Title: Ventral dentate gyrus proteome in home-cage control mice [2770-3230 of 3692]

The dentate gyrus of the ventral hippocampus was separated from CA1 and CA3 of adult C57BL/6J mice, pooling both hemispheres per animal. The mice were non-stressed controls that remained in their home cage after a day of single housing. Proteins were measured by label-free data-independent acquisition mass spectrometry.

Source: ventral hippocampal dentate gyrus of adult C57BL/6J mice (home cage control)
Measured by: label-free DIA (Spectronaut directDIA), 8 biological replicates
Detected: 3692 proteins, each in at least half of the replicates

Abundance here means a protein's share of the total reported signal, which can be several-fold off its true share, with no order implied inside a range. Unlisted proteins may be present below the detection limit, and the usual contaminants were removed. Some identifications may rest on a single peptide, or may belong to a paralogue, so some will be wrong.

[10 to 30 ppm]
Mth938 domain-containing protein (Aamdc); sn-1-specific diacylglycerol lipase ABHD11 (Abhd11); Alpha/beta hydrolase domain-containing protein 17B (Abhd17b); Actin-binding LIM protein 3 (Ablim3); Short-chain specific acyl-CoA dehydrogenase, mitochondrial (Acads); Aggrecan core protein (Acan); Acetylcholinesterase (Ache); Acyl-coenzyme A thioesterase 1 (Acot1); Peroxisomal acyl-coenzyme A oxidase 1 (Acox1); Acetyl-coenzyme A synthetase 2-like, mitochondrial (Acss1); Acylphosphatase-2 (Acyp2); Adhesion G protein-coupled receptor B1 (Adgrb1); 2-aminoethanethiol dioxygenase (Ado); ADP-dependent glucokinase (Adpgk); Proteasomal ubiquitin receptor ADRM1 (Adrm1); Afadin (Afdn); Arf-GAP with GTPase, ANK repeat and PH domain-containing protein 1 (Agap1); Arf-GAP domain and FG repeat-containing protein 1 (Agfg1); Protein argonaute-1 (Ago1).
Jouberin (Ahi1); Axin interactor, dorsalization-associated protein (Aida); RAC-alpha serine/threonine-protein kinase (Akt1); APC membrane recruitment protein 2 (Amer2); Ankyrin-1 (Ank1); Ankyrin repeat and MYND domain-containing protein 2 (Ankmy2); Serine/threonine-protein phosphatase 6 regulatory ankyrin repeat subunit A (Ankrd28); AP-3 complex subunit beta-1 (Ap3b1); Methylthioribulose-1-phosphate dehydratase (Apip); Amyloid beta precursor like protein 2 (Aplp2); Rho GTPase-activating protein 21 (Arhgap21); Rho GTPase-activating protein 26 (Arhgap26); Rho GTPase-activating protein 5 (Arhgap5); Rho GDP-dissociation inhibitor 2 (Arhgdib); ADP-ribosylation factor-like protein 2 (Arl2); Armadillo repeat-containing X-linked protein 3 (Armcx3); Arf-GAP with SH3 domain, ANK repeat and PH domain-containing protein 2 (Asap2); Copper transport protein ATOX1 (Atox1); Endoplasmic reticulum transmembrane helix translocase (Atp13a1).
Attractin (Atrn); B-cell receptor-associated protein 31 (Bcap31); Branched-chain alpha-ketoacid dehydrogenase kinase (Bckdk); BH3-interacting domain death agonist (Bid); Dual E2 ubiquitin-conjugating enzyme/E3 ubiquitin-protein ligase BIRC6 (Birc6); BolA-like protein 1 (Bola1); Lys-63-specific deubiquitinase BRCC36 (Brcc3); BTB/POZ domain-containing protein 8 (Btbd8); Transcription factor BTF3 (Btf3); Complement C1q tumor necrosis factor-related protein 4 (C1qtnf4); C2 calcium-dependent domain-containing protein 4C (C2cd4c); Voltage-dependent calcium channel subunit alpha-2/delta-2 (Cacna2d2); Multifunctional protein CAD (Cad); Calcium-binding and coiled-coil domain-containing protein 1 (Calcoco1); Calumenin (Calu); Calmodulin-regulated spectrin-associated protein 1 (Camsap1); Calmodulin-regulated spectrin-associated protein 2 (Camsap2); Calcium-regulated heat stable protein 1 (Carhsp1); Probable cysteine--tRNA ligase, mitochondrial (Cars2).
E3 ubiquitin-protein ligase CBL (Cbl); Coiled-coil and C2 domain-containing protein 1A (Cc2d1a); Coiled-coil domain-containing protein 127 (Ccdc127); Coiled-coil domain-containing protein 92 (Ccdc92); Coiled-coil domain-containing protein 93 (Ccdc93); Copper chaperone for superoxide dismutase (Ccs); CD82 antigen (Cd82); Cdc42 effector protein 4 (Cdc42ep4); Cell division cycle 5-like protein (Cdc5l); Cyclin-dependent kinase 17 (Cdk17); Cyclin-dependent kinase 18 (Cdk18); CUGBP Elav-like family member 1 (Celf1); Centrin-2 (Cetn2); Craniofacial development protein 1 (Cfdp1); Mitochondrial intermembrane space import and assembly protein 40 (Chchd4); Secretogranin-1 (Chgb); Rab proteins geranylgeranyltransferase component A 1 (Chm); Chromatin target of PRMT1 protein (Chtop); Cold-inducible RNA-binding protein (Cirbp).
Citron Rho-interacting kinase (Cit); H(+)/Cl(-) exchange transporter 3 (Clcn3); H(+)/Cl(-) exchange transporter 6 (Clcn6); Claudin-10 (Cldn10); Chloride intracellular channel protein 1 (Clic1); Chloride intracellular channel protein 4 (Clic4); ATP-dependent clpX-like chaperone, mitochondrial (Clpx); Clustered mitochondria protein homolog (Cluh); CCHC-type zinc finger nucleic acid binding protein (Cnbp); Metal transporter CNNM2 (Cnnm2); CCR4-NOT transcription complex subunit 1 (Cnot1); CCR4-NOT transcription complex subunit 9 (Cnot9); COMM domain-containing protein 3 (Commd3); COMM domain-containing protein 9 (Commd9); COP9 signalosome complex subunit 7b (Cops7b); 2-methoxy-6-polyprenyl-1,4-benzoquinol methylase, mitochondrial (Coq5); NADPH-dependent 3-demethoxyubiquinone 3-hydroxylase, mitochondrial (Coq7); Oxygen-dependent coproporphyrinogen-III oxidase, mitochondrial (Cpox); Serine/threonine-protein phosphatase CPPED1 (Cpped1).
Carnitine O-palmitoyltransferase 2, mitochondrial (Cpt2); Corticotropin-releasing factor-binding protein (Crhbp); Rootletin (Crocc); Quinone oxidoreductase-like protein 2 (Cryzl2); Casein kinase I isoform epsilon (Csnk1e); C-terminal-binding protein 2 (Ctbp2); Cullin-4B (Cul4b); Copper homeostasis protein cutC homolog (Cutc); Disheveled-associated activator of morphogenesis 2 (Daam2); Disabled homolog 2-interacting protein (Dab2ip); Dystroglycan 1 (Dag1); Dephospho-CoA kinase domain-containing protein (Dcakd); DCN1-like protein 2 (Dcun1d2); Triacylglycerol hydrolase DDHD2 (Ddhd2); Protein DDI1 homolog 2 (Ddi2); Dendrin (Ddn); Trans-1,2-dihydrobenzene-1,2-diol dehydrogenase (Dhdh); ATP-dependent RNA helicase DHX30 (Dhx30); Disco-interacting protein 2 homolog B (Dip2b).
DIS3-like exonuclease 2 (Dis3l2); H/ACA ribonucleoprotein complex subunit DKC1 (Dkc1); DnaJ homolog subfamily B member 5 (Dnajb5); DnaJ homolog subfamily C member 16 (Dnajc16); Delta and Notch-like epidermal growth factor-related receptor (Dner); Dedicator of cytokinesis protein 3 (Dock3); Dolichol-phosphate mannosyltransferase subunit 1 (Dpm1); Dipeptidyl peptidase 2 (Dpp7); Desmoplakin (Dsp); Dystonin (Dst); tRNA-dihydrouridine(47) synthase [NAD(P)(+)]-like (Dus3l); Enoyl-CoA delta isomerase 2 (Eci2); Proteasome adapter and scaffold protein ECM29 (Ecpas); Enhancer of mRNA-decapping protein 4 (Edc4); Eukaryotic translation elongation factor 1 epsilon-1 (Eef1e1); Ephrin-B1 (Efnb1); Translation initiation factor eIF2B subunit delta (Eif2b4); Translation initiation factor eIF2B subunit epsilon (Eif2b5); Eukaryotic translation initiation factor 3 subunit G (Eif3g).
Engulfment and cell motility protein 1 (Elmo1); ELMO domain-containing protein 1 (Elmod1); Elongator complex protein 2 (Elp2); Elongator complex protein 4 (Elp4); ER membrane protein complex subunit 3 (Emc3); Endoplasmic reticulum membrane protein complex subunit 7 (Emc7); Ephrin type-B receptor 2 (Ephb2); Enhancer of rudimentary homolog (Erh); Endoplasmic reticulum lectin 1 (Erlec1); ERO1-like protein alpha (Ero1a); Extended synaptotagmin-2 (Esyt2); Tissue factor (F3); Fas apoptotic inhibitory molecule 1 (Faim); Protein FAM114A2 (Fam114a2); Protein FAM163B (Fam163b); Soluble lamin-associated protein of 75 kDa (Fam169a); Protein FAM171B (Fam171b); Protein FAM91A1 (Fam91a1); RNA 2'-O-methyltransferase FBLL1 (Fbll1).
F-box/LRR-repeat protein 15 (Fbxl15); F-box only protein 21 (Fbxo21); F-box only protein 6 (Fbxo6); F-box only protein 7 (Fbxo7); Fibroblast growth factor 1 (Fgf1); Fibroblast growth factor 12 (Fgf12); Fibrinogen gamma chain (Fgg); Fibrinogen C domain-containing protein 1 (Fibcd1); Formin-like protein 2 (Fmnl2); Formin-binding protein 1 (Fnbp1); Alpha-ketoglutarate-dependent dioxygenase FTO (Fto); RNA-binding protein FXR1 (Fxr1); RNA-binding protein FXR2 (Fxr2); UAP56-interacting factor (Fyttd1); Glucose-6-phosphatase 3 (G6pc3); Polypeptide N-acetylgalactosaminyltransferase 17 (Galnt17); Transcriptional repressor p66-beta (Gatad2b); Glycine amidinotransferase, mitochondrial (Gatm); GDP-D-glucose phosphorylase 1 (Gdpgp1).
Golgi to ER traffic protein 4 homolog (Get4); GDNF family receptor alpha-1 (Gfra1); GDP-L-fucose synthase (Gfus); Glucose-induced degradation protein 8 homolog (Gid8); Glycolipid transfer protein (Gltp); Golgin subfamily A member 7 (Golga7); Prosaposin receptor GPR37 (Gpr37); G-protein-signaling modulator 1 (Gpsm1); Alanine aminotransferase 2 (Gpt2); Glutamate receptor ionotropic, kainate 2 (Grik2); Gasdermin-E (Gsdme); Glutathione S-transferase kappa 1 (Gstk1); E3 ubiquitin-protein ligase HACE1 (Hace1); Hydroxyacylglutathione hydrolase-like protein (Haghl); Potassium/sodium hyperpolarization-activated cyclic nucleotide-gated channel 2 (Hcn2); HEAT repeat-containing protein 5B (Heatr5b); Beta-hexosaminidase subunit alpha (Hexa); Huntingtin-interacting protein 1 (Hip1); Hsp70-binding protein 1 (Hspbp1).
Isoamyl acetate-hydrolyzing esterase 1 homolog (Iah1); Immunoglobulin-binding protein 1 (Igbp1); IgLON family member 5 (Iglon5); 2-hydroxyacyl-CoA lyase 2 (Ilvbl); Inverted formin-2 (Inf2); Importin-11 (Ipo11); Intersectin-2 (Itsn2); Junctophilin-4 (Jph4); Potassium voltage-gated channel subfamily A member 2 (Kcna2); A-type voltage-gated potassium channel KCND3 (Kcnd3); G protein-activated inward rectifier potassium channel 1 (Kcnj3); Kinesin-like protein KIF3B (Kif3b); Importin subunit alpha-5 (Kpna1); Importin subunit alpha-7 (Kpna6); Kinectin (Ktn1); Laminin subunit beta-2 (Lamb2); Laminin subunit gamma-1 (Lamc1); Leucine-rich repeat LGI family member 2 (Lgi2); Legumain (Lgmn).
Phospholysine phosphohistidine inorganic pyrophosphate phosphatase (Lhpp); Octanoyl-[acyl-carrier-protein]:protein N-octanoyltransferase LIPT2, mitochondrial (Lipt2); Protein ERGIC-53 (Lman1); G-protein coupled receptor-associated protein LMBRD2 (Lmbrd2); Serine/threonine-protein kinase LMTK3 (Lmtk3); Leucyl-cystinyl aminopeptidase (Lnpep); Acyl-CoA:lysophosphatidylglycerol acyltransferase 1 (Lpgat1); Leucine-rich repeat-containing protein 40 (Lrrc40); Leucine-rich repeat transmembrane neuronal protein 2 (Lrrtm2); Leucine-rich repeat transmembrane neuronal protein 4 (Lrrtm4); Ly6/PLAUR domain-containing protein 1 (Lypd1); Core histone macro-H2A.2 (Macroh2a2); Membrane-associated guanylate kinase, WW and PDZ domain-containing protein 1 (Magi1); Membrane-associated guanylate kinase, WW and PDZ domain-containing protein 3 (Magi3); Dual specificity mitogen-activated protein kinase kinase 7 (Map2k7); Mitogen-activated protein kinase 8 (Mapk8); MAP/microtubule affinity-regulating kinase 3 (Mark3); MAP/microtubule affinity-regulating kinase 4 (Mark4); Methionine--tRNA ligase, mitochondrial (Mars2).
Microtubule-associated serine/threonine-protein kinase 1 (Mast1); Matrilin-4 (Matn4); Malonyl-CoA-acyl carrier protein transacylase, mitochondrial (Mcat); Methionine aminopeptidase 1 (Metap1); Major facilitator superfamily domain-containing protein 6 (Mfsd6); Mitoguardin 2 (Miga2); Multiple inositol polyphosphate phosphatase 1 (Minpp1); GATOR2 complex protein MIOS (Mios); Mitochondrial intermediate peptidase (Mipep); Mannosyl-oligosaccharide glucosidase (Mogs); Methylthioribose-1-phosphate isomerase (Mri1); Large ribosomal subunit protein uL1m (Mrpl1); Large ribosomal subunit protein uL10m (Mrpl10); Large ribosomal subunit protein uL15m (Mrpl15); Large ribosomal subunit protein uL16m (Mrpl16); Large ribosomal subunit protein uL22m (Mrpl22); Large ribosomal subunit protein mL37 (Mrpl37); Large ribosomal subunit protein mL40 (Mrpl40); Large ribosomal subunit protein mL45 (Mrpl45).
Small ribosomal subunit protein uS17m (Mrps17); Small ribosomal subunit protein mS40 (Mrps18b); Small ribosomal subunit protein mS27 (Mrps27); Small ribosomal subunit protein uS7m (Mrps7); Small ribosomal subunit protein uS9m (Mrps9); Ribosome-recycling factor, mitochondrial (Mrrf); RNA-binding protein Musashi homolog 2 (Msi2); Mitochondrial peptide methionine sulfoxide reductase (Msra); Metastasis-associated protein MTA2 (Mta2); Myotubularin-related protein 12 (Mtmr12); Maturin (Mturn); E3 ubiquitin-protein ligase MYCBP2 (Mycbp2); MYG1 exonuclease (Myg1); N-alpha-acetyltransferase 30 (Naa30); Nuclear receptor coactivator 7 (Ncoa7); Arginine-hydroxylase NDUFAF5, mitochondrial (Ndufaf5); N-terminal EF-hand calcium-binding protein 1 (Necab1); Neudesin (Nenf); NHS-like protein 2 (Nhsl2).
Neuroligin-1 (Nlgn1); Neuroligin 4-like (Nlgn4l); Nocturnin (Noct); Nardilysin (Nrdc); Nuclear receptor-interacting protein 3 (Nrip3); Neuropilin-2 (Nrp2); Neurexin-2 (Nrxn2); N-terminal Xaa-Pro-Lys N-methyltransferase 1 (Ntmt1); Nucleobindin-2 (Nucb2); NudC domain-containing protein 1 (Nudcd1); NudC domain-containing protein 2 (Nudcd2); Nuclear pore complex protein Nup54 (Nup54); Oxysterol-binding protein-related protein 2 (Osbpl2); Oxysterol-binding protein-related protein 9 (Osbpl9); 3-oxoacyl-[acyl-carrier-protein] synthase, mitochondrial (Oxsm); Serine/threonine-protein kinase PAK 5 (Pak5); Mitochondrial import inner membrane translocase subunit TIM16 (Pam16); 4'-phosphopantetheine phosphatase (Pank4); Poly [ADP-ribose] polymerase 1 (Parp1).
Probable proline--tRNA ligase, mitochondrial (Pars2); 3',5'-cyclic-AMP phosphodiesterase 4A (Pde4a); PDZ and LIM domain protein 5 (Pdlim5); Peroxisomal biogenesis factor 19 (Pex19); 6-phosphofructo-2-kinase/fructose-2,6-bisphosphatase 2 (Pfkfb2); CDP-diacylglycerol--glycerol-3-phosphate 3-phosphatidyltransferase, mitochondrial (Pgs1); Phosphorylase b kinase regulatory subunit beta (Phkb); GPI-anchor transamidase component PIGS (Pigs); Phosphatidylinositol 3-kinase regulatory subunit beta (Pik3r2); Pleckstrin homology domain-containing family G member 5 (Plekhg5); Perilipin-3 (Plin3); Plexin-B2 (Plxnb2); Probable thioesterase PNKD (Pnkd); Polymerase delta-interacting protein 3 (Poldip3); Protein O-linked-mannose beta-1,4-N-acetylglucosaminyltransferase 2 (Pomgnt2); Peptidyl-prolyl cis-trans isomerase F, mitochondrial (Ppif); Peptidyl-prolyl cis-trans isomerase-like 1 (Ppil1); E3 ubiquitin-protein ligase PPP1R11 (Ppp1r11); Protein phosphatase 1 regulatory subunit 12C (Ppp1r12c).
Protein phosphatase 1 regulatory subunit 1A (Ppp1r1a); Phosphatidylinositol 3,4,5-trisphosphate-dependent Rac exchanger 1 protein (Prex1); 5'-AMP-activated protein kinase subunit beta-2 (Prkab2); 5'-AMP-activated protein kinase subunit gamma-2 (Prkag2); Interferon-inducible double-stranded RNA-dependent protein kinase activator A (Prkra); Protein prune homolog 2 (Prune2); Phosphatidylserine synthase 1 (Ptdss1); Phosphatidylinositol 3,4,5-trisphosphate 3-phosphatase and dual-specificity protein phosphatase PTEN (Pten); Prostaglandin E synthase 2 (Ptges2); Phosphatidylglycerophosphatase and protein-tyrosine phosphatase 1 (Ptpmt1); Tyrosine-protein phosphatase non-receptor type 5 (Ptpn5); Receptor-type tyrosine-protein phosphatase eta (Ptprj); Receptor-type tyrosine-protein phosphatase-like N (Ptprn); Receptor-type tyrosine-protein phosphatase N2 (Ptprn2); Peptidyl-tRNA hydrolase 2, mitochondrial (Ptrh2); Pregnancy zone protein (Pzp); Protein Njmu-R1 (Q9CYI0); Uncharacterized protein C2orf72 homolog (Q9CYS6); Mitochondrial protein C2orf69 homolog (Q9D9H8).
KH domain-containing RNA-binding protein QKI (Qki); Glutamyl-tRNA(Gln) amidotransferase subunit A, mitochondrial (Qrsl1); Rab11 family-interacting protein 2 (Rab11fip2); Rab11 family-interacting protein 5 (Rab11fip5); Rab-3A-interacting protein (Rab3ip); Rab5 GDP/GTP exchange factor (Rabgef1); UV excision repair protein RAD23 homolog A (Rad23a); Ral GTPase-activating protein subunit alpha-1 (Ralgapa1); Ral GTPase-activating protein subunit beta (Ralgapb); E3 SUMO-protein ligase RanBP2 (Ranbp2); Ran-binding protein 9 (Ranbp9); Ras-related protein Rap-2c (Rap2c); Rap guanine nucleotide exchange factor-like 1 (Rapgefl1); Histone-binding protein RBBP4 (Rbbp4); RNA binding protein fox-1 homolog 1 (Rbfox1); RNA binding protein fox-1 homolog 3 (Rbfox3); RNA binding motif protein, X-linked-like-1 (Rbmxl1); Regulator of chromosome condensation (Rcc1); Retinol dehydrogenase 11 (Rdh11).
RELT-like protein 2 (Rell2); Reticulophagy regulator 2 (Retreg2); Regulator of G-protein signaling 10 (Rgs10); Mitochondrial Rho GTPase 2 (Rhot2); RAB7A-interacting MON1-CCZ1 complex subunit 1 (Rimoc1); Retinaldehyde-binding protein 1 (Rlbp1); Protein XRP2 (Rp2); Large ribosomal subunit protein eL29 (Rpl29); Ras-related protein R-Ras (Rras); RUN domain-containing protein 3A (Rundc3a); Protein S100-A16 (S100a16); Serine--tRNA ligase, mitochondrial (Sars2); Lysosome membrane protein 2 (Scarb2); Secretogranin-3 (Scg3); Nucleoporin SEH1 (Seh1l); Selenoprotein F (Selenof); Protein adenylyltransferase SelO, mitochondrial (Selenoo); Neuroserpin (Serpini1); Splicing factor 3A subunit 1 (Sf3a1).
Splicing factor 3B subunit 4 (Sf3b4); Leucine-rich repeat protein SHOC-2 (Shoc2); Solute carrier family 12 member 9 (Slc12a9); Sodium-dependent phosphate transporter 2 (Slc20a2); Solute carrier family 22 member 17 (Slc22a17); Mitochondrial carnitine/acylcarnitine carrier protein (Slc25a20); Proton-coupled zinc antiporter SLC30A9, mitochondrial (Slc30a9); Zinc transporter SLC39A7 (Slc39a7); Band 3 anion transport protein (Slc4a1); Sodium bicarbonate cotransporter 3 (Slc4a7); Electroneutral sodium bicarbonate exchanger 1 (Slc4a8); Sodium/hydrogen exchanger 7 (Slc9a7); Mothers against decapentaplegic homolog 4 (Smad4); SWI/SNF complex subunit SMARCC2 (Smarcc2); U5 small nuclear ribonucleoprotein 40 kDa protein (Snrnp40); Sorting nexin-30 (Snx30); Sortilin-related receptor (Sorl1); C-Jun-amino-terminal kinase-interacting protein 4 (Spag9); Spastin (Spast).
Sphingosine kinase 2 (Sphk2); A-kinase anchor protein SPHKAP (Sphkap); Sequestosome-1 (Sqstm1); Signal recognition particle 14 kDa protein (Srp14); Serrate RNA effector molecule homolog (Srrt); FACT complex subunit SSRP1 (Ssrp1); StAR-related lipid transfer protein 5 (Stard5); Serine/threonine-protein kinase STK11 (Stk11); Syntaxin-binding protein 3 (Stxbp3); Surfeit locus protein 1 (Surf1); Synergin gamma (Synrg); Synaptophysin-like protein 1 (Sypl1); Translational activator of cytochrome c oxidase 1 (Taco1); Transgelin (Tagln); Protein TANC2 (Tanc2); Transport and Golgi organization 2 homolog (Tango2); Serine/threonine-protein kinase TAO1 (Taok1); TBC1 domain family member 17 (Tbc1d17); Tubulin-specific chaperone C (Tbcc).
Transducin beta-like protein 2 (Tbl2); Transcription elongation regulator 1 (Tcerg1); Teneurin-4 (Tenm4); Testis-expressed protein 2 (Tex2); Protein-glutamine gamma-glutamyltransferase 2 (Tgm2); THO complex subunit 6 homolog (Thoc6); THUMP domain-containing protein 1 (Thumpd1); Tight junction protein 2 (Tjp2); Triokinase/FMN cyclase (Tkfc); Transmembrane protein 121B (Tmem121b); Transmembrane protein 163 (Tmem163); Protein disulfide-isomerase TMX3 (Tmx3); Traf2 and NCK-interacting protein kinase (Tnik); Transportin-1 (Tnpo1); Transportin-3 (Tnpo3); Tryptophan 5-hydroxylase 2 (Tph2); Tropomyosin alpha-4 chain (Tpm4); Tubulin polymerization-promoting protein family member 3 (Tppp3); Nucleoprotein TPR (Tpr).
EKC/KEOPS complex subunit Tprkb (Tprkb); TNF receptor-associated factor 3 (Traf3); Trafficking protein particle complex subunit 14 (Trappc14); Trafficking protein particle complex subunit 2 (Trappc2); Hamartin (Tsc1); Translin-associated protein X (Tsnax); Tetraspanin-2 (Tspan2); Thiosulfate sulfurtransferase/rhodanese-like domain-containing protein 3 (Tstd3); Tetratricopeptide repeat protein 19, mitochondrial (Ttc19); Tetratricopeptide repeat protein 38 (Ttc38); Tetratricopeptide repeat protein 39C (Ttc39c); Protein tweety homolog 3 (Ttyh3); Thioredoxin, mitochondrial (Txn2); Splicing factor U2AF 35 kDa subunit (U2af1); UDP-N-acetylhexosamine pyrophosphorylase (Uap1); Ubiquitin-conjugating enzyme E2 H (Ube2h); Ubiquitin-conjugating enzyme E2 variant 1 (Ube2v1); Ubiquitin-protein ligase E3C (Ube3c); Ubiquitin conjugation factor E4 A (Ube4a).
Nucleolar transcription factor 1 (Ubtf); Netrin receptor UNC5A (Unc5a); Uracil phosphoribosyltransferase homolog (Uprt); Ubiquinol-cytochrome c reductase complex assembly factor 1 (Uqcc1); Ubiquinol-cytochrome c reductase complex assembly factor 2 (Uqcc2); Uroporphyrinogen-III synthase (Uros); Ubiquitin carboxyl-terminal hydrolase 19 (Usp19); Vesicle-associated membrane protein 4 (Vamp4); Vacuolar protein sorting-associated protein 11 homolog (Vps11); Vacuolar protein sorting-associated protein 26C (Vps26c); Vacuolar protein sorting-associated protein 37B (Vps37b); Vacuolar protein sorting-associated protein 37C (Vps37c); WASH complex subunit 4 (Washc4); WASH complex subunit 5 (Washc5); WW domain-binding protein 11 (Wbp11); WD repeat-containing protein 26 (Wdr26); Y-box-binding protein 1 (Ybx1); Protein YIF1B (Yif1b); YLP motif-containing protein 1 (Ylpm1).
Palmitoyltransferase ZDHHC5 (Zdhhc5); AN1-type zinc finger protein 2B (Zfand2b); Zinc finger FYVE domain-containing protein 1 (Zfyve1); Zinc finger protein 428 (Znf428); Outer kinetochore KNL1 complex subunit ZWINT (Zwint).